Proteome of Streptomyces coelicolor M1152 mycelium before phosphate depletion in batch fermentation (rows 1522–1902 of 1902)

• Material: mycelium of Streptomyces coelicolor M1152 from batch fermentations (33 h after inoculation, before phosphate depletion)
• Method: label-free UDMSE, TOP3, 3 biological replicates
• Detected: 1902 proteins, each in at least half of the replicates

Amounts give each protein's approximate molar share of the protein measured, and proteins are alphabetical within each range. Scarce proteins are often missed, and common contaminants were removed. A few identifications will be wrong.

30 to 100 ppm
gene name	protein name
bldN	ECF RNA polymerase sigma factor BldN
ddl	D-alanine--D-alanine ligase
dnaE	DNA polymerase III subunit alpha
dnaJ1	Chaperone protein DnaJ 1
dxr	1-deoxy-D-xylulose 5-phosphate reductoisomerase
era	GTPase Era
fbiA	Phosphoenolpyruvate transferase
glnD	Bifunctional uridylyltransferase/uridylyl-removing enzyme
lexA	LexA repressor
metN	Methionine import ATP-binding protein MetN
moaA	GTP 3',8-cyclase
nuoD2	NADH-quinone oxidoreductase subunit D 2
nusB	Transcription antitermination protein NusB
panC	Pantothenate synthetase
pdxH	Pyridoxine/pyridoxamine 5'-phosphate oxidase
pyrR	Bifunctional protein PyrR
relA	GTP pyrophosphokinase
rho	Transcription termination factor Rho
SCO0018	ANTAR domain-containing protein
SCO0020	putative transposase
SCO0070	NAD-dependent epimerase/dehydratase domain-containing protein
SCO0170	CBS domain-containing protein
SCO0185	putative geranylgeranyl pyrophosphate synthase
SCO0191	putative lycopene cyclase
SCO0212	Hemerythrin-like domain-containing protein
SCO0229	putative oxidoreductase (putative secreted protein)
SCO0238	SMI1/KNR4 family protein
SCO0269	Lantibiotic dehydratase
SCO0357	probable GntR-family regulator (putative secreted protein)
SCO0386	putative asparagine synthetase
SCO0394	PIG-L family deacetylase
SCO0399	putative membrane protein
SCO0418	DNA-binding protein
SCO0478	putative membrane protein
SCO0516	putative lipoprotein
SCO0526	possible oxidoreductase
SCO0559	Uncharacterized protein
SCO0565	putative polyprenyl synthetase
SCO0622	putative tetR-family transcriptional regulator
SCO0702	putative regulator
SCO0777	GST C-terminal domain-containing protein
SCO0858	Nuclear transport factor 2 family protein
SCO0882	Uncharacterized protein
SCO0909	Microbial-type PARG catalytic domain-containing protein
SCO0928	EAL domain-containing protein
SCO0929	SAM-dependent methyltransferase
SCO0952	putative solute-binding protein
SCO0961gb	glucose-1-phosphate adenylyltransferase
SCO0996	putative lipoprotein
SCO1098	putative MarR-family regulatory protein
SCO1134	putative oxidoreductase_ iron-sulphur binding subunit
SCO1153	acyl-CoA thioesterase II
SCO1157	putative ATP/GTP binding protein
SCO1224	putative sugar-phosphate isomerase
SCO1300	putative exonuclease
SCO1368	putative ABC transport system transmembrane protein
SCO1410	putative GntR-family transcriptional regulator.
SCO1463	putative transcriptional regulator
SCO1475	putative primosomal protein n'
SCO1477	putative flavoprotein homologue (partial)
SCO1506	conserved ATP/GTP binding protein
SCO1556	putative acetyltransferase
SCO1572	putative secreted protein
SCO1639	putative secreted peptidyl-prolyl cis-trans isomerase protein
SCO1699	putative transcriptional regulator
SCO1726	putative ATPase
SCO1728	putative gntR-family transcriptional regulator
SCO1755	Transferase
SCO1759	putative transferase
SCO1761	putative cyclohexadienyl dehydrogenase
SCO1774	putative regulatory protein
SCO1809	Histidine phosphatase family protein
SCO1813	putative gntR-family transcriptional regulator
SCO1859	putative aminotransferase
SCO1873	putative acetyltransferase
SCO1906	putative secreted protein
SCO1926	putative DNA-binding protein
SCO1991	RNA-binding S4 domain-containing protein
SCO2019	putative chorismate mutase
SCO2025	putative glutamate synthase small subunit
SCO2098	putative methyltransferase
SCO2118	putative D-lactate dehydrogenase
SCO2120	putative two-component system regulator
SCO2123	putative esterase/lipase
SCO2136	putative secreted protein
SCO2170	putative methyltransferase
SCO2191	putative oxidoreductase
SCO2216	putative two-component system response regulator
SCO2238	NAD(+) synthase (glutamine-hydrolysing)
SCO2285	putative oxidoreductase
SCO2313	putative membrane protein
SCO2356	putative membrane protein
SCO2375	putative secreted protein
SCO2393	putative aldose 1-epimerase
SCO2434	putative sugar transporter sugar binding protein
SCO2440	putative transcriptional regulator
SCO2462	putative sugar kinase (fragment)
SCO2463	putative ABC transporter
SCO2501	putative DNA-binding protein
SCO2520	putative membrane protein
SCO2525	NNMT/PNMT/TEMT family protein
SCO2534	putative membrane protein
SCO2578	putative membrane protein.
SCO2603	putative integrase
SCO2641	putative resistance protein
SCO2663	putative secreted protein
SCO2665	Uncharacterized protein
SCO2673	putative membrane protein
SCO2750	Xylose isomerase-like TIM barrel domain-containing protein
SCO2816	Luciferase-like domain-containing protein
SCO2828	probable amino acid ABC transporter protein_ solute-binding component.
SCO2838	putative secreted endoglucanase.
SCO2849	Luciferase-like domain-containing protein
SCO2885	Carboxymuconolactone decarboxylase-like domain-containing protein
SCO2892	putative secreted protein.
SCO2926	putative secreted protein
SCO2942	putative oxidoreductase
SCO2986	Organic hydroperoxide resistance protein
SCO3007	Winged helix-turn-helix domain-containing protein
SCO3009	conserved hypothetical protein
SCO3024	putative transport protein
SCO3041	AMP-dependent synthetase/ligase domain-containing protein
SCO3053	putative secreted esterase
SCO3078	putative secreted protein
SCO3086	putative lipoprotein
SCO3100	NTP pyrophosphohydrolase MazG-like domain-containing protein
SCO3116	Knr4/Smi1-like domain-containing protein
SCO3162	putative esterase
SCO3170	probable 3-oxoacyl-[acyl carrier protein] reductase
SCO3227	putative aminotransferase
SCO3239	Hydrolase TatD
SCO3247	putative acyl CoA oxidase
SCO3301	putative secreted protein
SCO3307	SAM-dependent methyltransferase
SCO3326	putative epimerase
SCO3348	Uncharacterized protein SCO3348
SCO3351	putative DNA repair protein
SCO3389	putative two component system response regulator
SCO3418	putative ABC transporter ATP-binding component
SCO3478	putative dehydrogenase
SCO3486	3,6-anhydro-alpha-L-galactose dehydrogenase
SCO3494	putative sugar kinase
SCO3509	DUF5655 domain-containing protein
SCO3528	DNA helicase DnaB-like N-terminal domain-containing protein
SCO3565	putative integral membrane transport protein
SCO3619	Nucleoid-associated protein SCO3619
SCO3623	putative transcriptional regulator
SCO3638	putative two-component system regulator
SCO3660	Recombinase family protein
SCO3677	putative purine phosphoribosyltransferase
SCO3726	Glyoxalase
SCO3780	putative sugar hydrolase
SCO3794	putative glycosyl transferase
SCO3814	putative DNA-binding protein
SCO3840	J domain-containing protein
SCO3843	FHA domain-containing protein
SCO3851	putative glutamine amidotransferase
SCO3856	putative peptidyl-prolyl cis-trans isomerase
SCO3893	Serine/threonine protein kinase
SCO3960	Hydrolase
SCO4017	iron dependent repressor
SCO4109	putative oxidoreductase
SCO4114	sporulation associated protein
SCO4128	putative membrane protein
SCO4134	putative lipoprotein
SCO4184	aerial mycelium formation
SCO4195	putative ATP/GTP binding protein
SCO4230	putative response regulator
SCO4258	putative hydrolytic protein
SCO4259	putative AAA family ATPase
SCO4264	putative aminoglycoside phosphotransferase
SCO4303	putative transcriptional regulator
SCO4340	putative integrase
SCO4401	putative lipoprotein
SCO4444	putative glutathione peroxidase
SCO4450	putative tetR-family transcriptional regulator
SCO4456	putative membrane-associated oxidoreductase
SCO4502	putative ketoacyl CoA thiolase
SCO4515	putative membrane protein
SCO4545	Transposase (putative) YhgA-like domain-containing protein
SCO4631	HNH nuclease domain-containing protein
SCO4681	putative short chain dehydrogenase
SCO4751	putative acetyltransferase
SCO4825	putative integral membrane protein
SCO4829	putative oxidoreductase
SCO4872	Class I SAM-dependent methyltransferase
SCO4880	putative transferase
SCO4884	putative lipoprotein
SCO4914	putative deoxyribose-phosphate aldolase
SCO4930	putative enoyl-CoA hydratase
SCO4945	putative dehydrogenase
SCO4951	putative aldoketoreductase
SCO4986	putative D-aminoacylase
SCO4994	Uncharacterized protein
SCO5078	hypothetical protein
SCO5081	hypothetical protein
SCO5097	short-chain oxidoreductase
SCO5115	BldKD_ putative ABC transporter intracellular ATPase subunit
SCO5164	NYN domain-containing protein
SCO5169	putative ATP-binding protein
SCO5170	putative tetR-family transcriptional regulator
SCO5185	putative peptidase
SCO5192	ABC1 atypical kinase-like domain-containing protein
SCO5200	putative membrane protein
SCO5260	secreted protein
SCO5270	AAA+ ATPase domain-containing protein
SCO5296	putative tetR-family transcriptional regulator
SCO5331	putative DNA methylase
SCO5377	chitinase two-component response regulator
SCO5395	putative ABC transporter ATP-binding subunit
SCO5408	AIM24 family protein
SCO5506	putative regulatory protein
SCO5520	delta-1-pyrroline-5-carboxylate dehydrogenase
SCO5654	ABC transporter ATP-binding protein
SCO5667	putative ABC-transporter polyamine-binding lipoprotein
SCO5672	DNA primase/polymerase bifunctional N-terminal domain-containing protein
SCO5679	putative aldehyde dehydrogenase
SCO5693	putative acyl CoA dehydrogenase
SCO5732	Uncharacterized protein
SCO5751	putative membrane protein
SCO5754	CinA C-terminal domain-containing protein
SCO5778	two-component system regulator
SCO5783	RCK C-terminal domain-containing protein
SCO5813	Uncharacterized protein
SCO5832	putative citrate synthase
SCO5834	putative membrane protein
SCO5842	N-acetyltransferase domain-containing protein
SCO5854	thiosulfate sulfurtransferase
SCO5878	polyketide synthase RedX
SCO5884	Uncharacterized protein
SCO5920	probable DEAD-box RNA helicase
SCO5923	ABC-transporter ATP-binding protein
SCO5966	putative oxidase
SCO6020	putative transcriptional regulator
SCO6057	putative ATP/GTP-binding integral membrane protein
SCO6070	putative secreted solute binding protein
SCO6094	putative transport system integral membrane protein
SCO6191	Polysaccharide pyruvyl transferase domain-containing protein
SCO6199	secreted esterase
SCO6202	TIGR04222 domain-containing membrane protein
SCO6218	putative phosphatase
SCO6222	putative aminotransferase
SCO6277	putative epoxide hydrolase
SCO6282	putative 3-oxoacyl-[acyl-carrier protein] reductase
SCO6288	putative regulatory protein
SCO6304	putative oxidoreductase
SCO6339	3-oxoadipate enol-lactone hydrolase/4- carboxymuconolactone decarboxylase
SCO6344	putative secreted amidase
SCO6437	ATP-grasp domain-containing protein
SCO6440	Putative (5-formylfuran-3-yl)methyl phosphate synthase
SCO6450	Macro domain-containing protein SCO6450
SCO6462	putative methylated-DNA-protein-cysteine methyltransferase
SCO6487	putative aminoacylase
SCO6497	transketolase A
SCO6725	YCII-related domain-containing protein
SCO6758	putative ABC transporter ATP-binding component
SCO6762	putative phytoene dehydrogenase
SCO6763	putative polyprenyl synthatase
SCO6776	Metallo-beta-lactamase domain-containing protein
SCO6794	putative membrane protein.
SCO6834	putative thioredoxin reductase.
SCO6841	DUF5655 domain-containing protein
SCO6844	putative DNA methylase.
SCO6880	putative lipoprotein
SCO6906	DUF4935 domain-containing protein
SCO6948	TsaA-like domain-containing protein
SCO6972	hypothetical protein SC6F7.25c.
SCO6975	putative acetolactate synthase
SCO6992	regulatory protein
SCO6994	CHAT domain-containing protein
SCO7119	putative dehydrogenase
SCO7221	putative polyketide synthase.
SCO7299	putative stress-inducible protein.
SCO7304	FAD-dependent oxidoreductase 2 FAD-binding domain-containing protein
SCO7319	putative oxidoreductase.
SCO7327	putative two-component system sensory histidine kinase.
SCO7353	thioredoxin-dependent peroxiredoxin
SCO7399	possible binding-protein-dependent transport lipoprotein.
SCO7466	putative ATP/GTP-binding protein
SCO7554	putative lacI-family transcriptional regulator
SCO7567	putative oligopeptide ABC transporter ATP- binding protein
SCO7588	putative oxidoreductase
SCO7630	putative isomerase
SCO7680	putative ABC transporter ATP-binding protein
tdh	L-threonine 3-dehydrogenase
trpS1	Tryptophan--tRNA ligase 1
tyrS	Tyrosine--tRNA ligase
ureA	Urease subunit gamma
xyoA	Alditol oxidase

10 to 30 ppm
gene or accession	protein
dao	D-amino-acid oxidase
hemC2	Porphobilinogen deaminase 2
pyrD	Dihydroorotate dehydrogenase (quinone)
ramA	ABC transporter ATP-binding protein RamA
SCO0006	putative ATP/GTP-binding protein
SCO0190	putative methyltransferase
SCO0730	Uncharacterized protein
SCO0813	putative oxidoreductase
SCO0848	putative oxidoreductase.
SCO0854	RING-type domain-containing protein
SCO0871	putative two-component sensor protein.
SCO0940	putative marR-family regulatory protein
SCO1163	ER-bound oxygenase mpaB/mpaB'/Rubber oxygenase catalytic domain-containing protein
SCO1311	YbaK/aminoacyl-tRNA synthetase-associated domain-containing protein
SCO1360	putative gntR-family transcriptional regulator
SCO1401	conserved hypothetical protein
SCO1499	putative integral membrane protein
SCO1604	Mini-circle uncharacterized 19.1 kDa protein
SCO1614	putative transcriptional regulator
SCO1756	Uncharacterized protein
SCO1928	putative ABC transporter_ ATP-binding subunit
SCO1977	putative glutamate synthase small subunit
SCO2035	putative membrane protein
SCO2100	putative transcriptional regulator
SCO2157	putative aminotransferase
SCO2275	putative lipoprotein.
SCO2386	PucR family transcriptional regulator
SCO2444	putative fatty acid synthase
SCO2449	AAA+ ATPase domain-containing protein
SCO2561	putative long-chain fatty-acid CoA ligase.
SCO2723	putative ABC transporter ATP-binding protein
SCO2779	acyl-CoA dehydrogenase
SCO2794	lacI-family transcriptional regulatory protein
SCO2882	putative conserved ATP/GTP-binding protein
SCO2897	probable secreted penicillin-binding protein
SCO2902	dITP/XTP pyrophosphatase
SCO3074	putative integral membrane protein
SCO3117	YwqJ-like deaminase
SCO3210	putative 2-dehydro-3-deoxyheptonate aldolase
SCO3324	DUF5667 domain-containing protein
SCO3651	hypothetical protein
SCO3653	putative two-component system regulator
SCO3782	putative regulatory protein
SCO3861	putative membrane protein
SCO4163	putative secreted protein
SCO4297	putative oxidoreduxtase
SCO4316	putative ATP/GTP binding protein
SCO4321	DNA-binding protein
SCO4330	DUF3027 domain-containing protein
SCO4339	putative reductase
SCO4367	putative oxidoreductase
SCO4436	putative lyase
SCO4633	NAD(P)-binding domain-containing protein
SCO4756	YCII-related domain-containing protein
SCO4777	protein serine/threonine kinase
SCO4878	putative glycosyltransferase
SCO4883	putative peptidase
SCO5035	putative ABC transporter ATP-binding protein
SCO5074	putative dehydratase
SCO5102	putative mutT-like protein
SCO5292	putative ATP/GTP-binding protein
SCO5398	VOC domain-containing protein
SCO5476	oligopeptide transport integral membrane protein
SCO5503	putative acetyltransferase
SCO5550	putative transcriptional regulator
SCO5562	putative thiamine monphosphate kinase
SCO5578	putative sugar transporter
SCO5671	putative oxidoreductase
SCO5802	putative ATP-dependent helicase
SCO6039	putative flavoprotein oxidoreductase
SCO6195	putative acetyl-coenzyme A synthetase
SCO6211	putative uricase
SCO6260	putative sugar kinase
SCO6276	putative secreted protein
SCO6405	putative DNA recombinase
SCO6449	putative dehydrogenase
SCO6520	putative RNA polymerase sigma factor
SCO6530	Putative metallopeptidase domain-containing protein
SCO6578	Xylose isomerase-like TIM barrel domain-containing protein
SCO6675	putative DNA-binding protein
SCO6797	putative ATP/GTP binding protein.
SCO6982	Xylose isomerase-like TIM barrel domain-containing protein
SCO6996	putative RNA polymerase sigma factor
SCO7134	putative transcriptional regulatory protein
SCO7158	protein-serine/threonine phosphatase
SCO7187	putative lipoprotein
SCO7191	putative secreted protein
SCO7586	putative oxidoreductase
SCO7592	NAD(P)-binding domain-containing protein
tatB	Sec-independent protein translocase protein TatB
ung1	Uracil-DNA glycosylase 1
uvrC	UvrABC system protein C